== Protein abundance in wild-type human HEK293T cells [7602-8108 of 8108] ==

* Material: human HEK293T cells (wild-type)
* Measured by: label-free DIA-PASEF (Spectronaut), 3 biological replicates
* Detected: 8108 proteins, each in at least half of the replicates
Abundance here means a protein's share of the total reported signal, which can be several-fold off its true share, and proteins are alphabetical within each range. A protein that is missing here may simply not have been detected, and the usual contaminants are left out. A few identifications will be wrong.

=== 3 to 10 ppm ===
* ABCA5
* ACACB
* ADAP1
* ADGRL3
* AFF1
* AIFM2
* AKNA
* ALDH1A1
* ANKRD40
* ANKRD9
* APEX2
* APOE
* ARSB
* BCL11B
* BICRAL
* BTBD7
* BTRC
* CARD19
* CD40
* CEP95
* CHFR
* CHMP4C
* CIPC
* CNIH1
* CNK3/IPCEF1
* COL4A2
* CPM
* CSPP1
* CST3
* DAAM1
* DCBLD1
* DCUN1D3
* DIXDC1
* DKFZp686E18167
* DNAJB12
* DNAJC16
* DPF3
* E2F7
* EBAG9
* EFCAB14
* EFNA5
* EIF4EBP2
* EMB
* EMC7
* EP400P1
* ERGIC3
* FAM83G
* FANCM
* FASTK
* FASTKD3
* FBF1
* FBH1
* FBXL4
* FEM1A
* FHIT
* FHOD3
* FUT11
* G6PC3
* GALNT1
* GAS1
* GK5
* GKAP1
* GLI2
* GLI3
* GRIP1
* H3C15
* HINFP
* HSPG2
* IFNGR1
* IGFBP2
* INPP5E
* INPP5J
* ITGB5
* KCTD18
* KDM4D
* KIAA1958
* KIF3C
* KLF12
* KLHL29
* LIMCH1
* LRR1
* LRRC34
* MAN1B1
* MAOA
* MATK
* MBTPS1
* METTL22
* MGAT2
* MLX
* MPPED2
* MSMO1
* MTCL3
* MTMR4
* MTUS1
* NACAD
* NAPB
* NID2
* NPHP1
* NTAN1
* OCC1
* OGFRL1
* PCBP4
* PEX26
* PHF2
* PHLDA3
* PIEZO1
* PIGA
* PIK3CD
* PIP4P2
* PLAT
* PLEKHG1
* POLR3GL
* PPFIBP2
* PPM1D
* PPM1J
* PPP1R18
* PRDM2
* PRKY/PRKX
* Q6X7T3 – HSD16
* RASA4
* RASSF1
* RASSF3
* RBCK1
* RCAN2
* RCAN3
* RELL1
* RGL2
* RHOU
* RIMKLB
* RLIM
* RNF168
* ROBO2
* SAT2
* SCD5
* SECISBP2L
* SEMA4D
* SETD9
* SFMBT2
* SH3BP4
* SHARPIN
* SIGMAR1
* SLC19A2
* SLC25A36
* SLC2A3/SLC2A14
* SLC36A1
* SLC47A1
* SLC9A9
* SLFN5
* SNCB
* SNX11
* SOX13
* SPATA33
* SPPL2B
* SREBF1
* SS18L1
* STK17B
* STRIP2
* SYDE1
* SYTL4
* TAP1
* TBC1D2
* TBX18
* TESK2
* TET2
* TFCP2L1
* TGFB1
* TGOLN2
* TIGD1
* TMCO6
* TMEM131
* TMEM87B
* TMUB2
* TOP1MT
* TOPORS
* TPCN1
* TRMT44
* TSPAN31
* TTC17
* TYW1
* UBE2Q2
* UNC93B1
* UQCC4
* USPL1
* VGLL4
* WLS
* WNT5A
* ZBTB1
* ZBTB5
* ZC3H12C
* ZCCHC12
* ZCCHC14
* ZDBF2
* ZFAND5
* ZFX
* ZMAT3
* ZMYND11
* ZNF195
* ZNF217
* ZNF239
* ZNF454
* ZNF525
* ZNF532
* ZNF620
* ZNF668
* ZNF784
* ZNHIT1
* ZSCAN30

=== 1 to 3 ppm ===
* A0A023I7N8_HUMAN
* A8K5H6 – Exonuclease 1
* A8K5I9 – cDNA FLJ77289, highly similar to Homo sapiens zinc finger, SWIM domain containing 1 (ZSWIM1), mRNA
* ABCA2
* ABCD1
* ABHD16A
* ACAP3
* ADAMTS1
* ADAT1
* ADGRB3
* AFAP1L2
* AHI1
* AHNAK2
* ALPL
* AMFR
* AMOTL2
* ANAPC11
* ANKRD10
* ANKRD13B
* ANKRD36C
* APLF
* ARHGAP26
* ARHGAP28
* ARHGEF17
* ASH1L
* ASXL1
* ATG14
* ATN1
* ATP13A2
* ATP23
* B3KT81 – cDNA FLJ37836 fis, clone BRSSN2010587, weakly similar to Homo sapiens MDN1, midasin homolog (yeast) (MDN1), mRNA
* B4DF68 – cDNA FLJ55325, highly similar to Heat-shock protein 105 kDa
* B4DID9 – cDNA FLJ60559, highly similar to PX domain-containing protein kinase-like protein
* B4DPH2 – cDNA FLJ51923, highly similar to Cyclin-dependent kinase inhibitor 1B
* BBS10
* BICD1
* BLZF1
* BRWD1
* BTBD8
* BTBD9
* C16orf86
* C18orf21
* C2CD2L
* CAMK2B
* CASKIN1
* CBARP
* CC2D2A
* CCDC106
* CCDC15
* CCDC77
* CCNE2
* CD320
* CDC42EP3
* CEP162
* CHD9
* CLCN6
* COL1A2
* COL4A1
* CTSV
* CUX2
* DAPK3
* DDIT4
* DENND4B
* DES
* DGKD
* DHRS13
* DNASE1L1
* DUSP16
* DUSP7
* DYNC1I1
* E4F1
* EFEMP1
* EPB41L4B
* EPS8L1
* ERN1
* EYA2
* FAM135A
* FAM171A1
* FAM193B
* FAM83B
* FANCC
* FAS
* FAT4
* FBN2
* FBXL17
* FGGY
* FIGN
* FNDC3B
* FOXF1/FOXF2
* FUT8
* FZR1
* GAREM1
* GFRA1
* GGT1
* GPR161
* GRB14
* GRID2IP
* GRTP1
* HACD2
* HEMK1
* HERPUD1
* HIC2
* HIVEP1
* HIVEP2
* HOXA13
* HOXC10
* HPSE
* HSF2
* IGFBP5
* IGFBP7
* IL6ST
* IPMK
* ITM2B
* ITPKC
* JADE2
* JAG2
* JAKMIP1
* JCAD
* KAT6B
* KATNIP
* KCTD2
* KDM4C
* KDM6B
* KIF21B
* KIF24
* KLF4
* KLHL24
* KMT2E
* LAMA3
* LMF1
* LRIG2
* LTBP1
* LZTS3
* MAFF
* MAFG
* MCOLN1
* MDM4
* MEGF9
* MELTF
* MFGE8
* MGAT5
* MIB2
* MINDY2
* MIPOL1
* MMP15
* MSANTD4
* MT1F
* MYO5B
* NAB1
* NACC2
* NBPF26
* NCOA4
* NFIL3
* NR3C2
* NRM
* NTN1
* ODAD4
* ODF2L
* PAK3
* PALM3
* PARP4
* PER1
* PGBD5
* PGGHG
* PIGN
* PIMREG
* PITPNM1
* PKIA
* PLA2G6
* PLCE1
* PMS1
* PPP1R14B
* PPP1R15A
* PPP1R16A
* PPRC1
* PRKCSH
* PROS1
* PTPDC1
* PXDN
* Q7Z5V0 – EPS15 protein
* RAB39A
* RASEF
* RASSF8
* RECK
* REPS2
* RETREG2
* RGS20
* RHBDD1
* RIN3
* RNF121
* RNF167
* RNF216
* RNFT1
* ROR1
* RTN4R
* SAMD11
* SAMD4A
* SASH1
* SCAP
* SCARF2
* SDK1
* SEMA6A
* SERF2
* SESN1
* SGCE
* SH3BP5L
* SH3RF3
* SLC17A5
* SLC20A1
* SLC25A35
* SLC27A1
* SLC35F6
* SLX4IP
* SMIM13
* SMIM26
* SMURF2
* SNAPC1
* SNAPC2
* SNX16
* SOX11/SOX4
* SPATA2
* SPTAN1
* SS18
* STC2
* STRADB
* SUCO
* SULF2
* SWSAP1
* SYNC
* SYPL1
* TBC1D8B
* TEP1
* TMEM143
* TMEM98
* TRAIP
* TRAK1
* TRIM44
* TRO
* TRPM7
* TSPAN13
* TULP4
* UBQLN1
* UGT8
* USP35
* USP51
* USP6NL
* UVSSA
* VCAN
* WDR83
* WIPI1
* YJU2B
* ZDHHC18
* ZDHHC8
* ZFHX3
* ZFP1
* ZFPL1
* ZIC5
* ZMYM6
* ZNF121
* ZNF219
* ZNF22
* ZNF267
* ZNF274
* ZNF35
* ZNF362
* ZNF410
* ZNF423
* ZNF526
* ZNF536
* ZNF74
* ZNF770
* ZNF852
* ZSCAN2
* ZSCAN20
* ZSCAN21
* ZUP1

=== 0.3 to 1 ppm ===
* B3KN03 – (human) hypothetical protein
* B4DM37 – cDNA FLJ55339, highly similar to Homo sapiens Rho GTPase activating protein 21 (ARHGAP21), mRNA
* BRME1
* CLEC3B
* COL6A2
* DENND1B
* FAM241A
* ITGA8
* KIAA1217
* LCP1
* LRP6
* LTBP4
* MAGEC2
* MED12L
* NAV2
* RBAK
* REV3L
* RGS3
* SGSM1
* TMEM39B
* ZBTB17
* ZNF445
* ZNF711
* ZSCAN26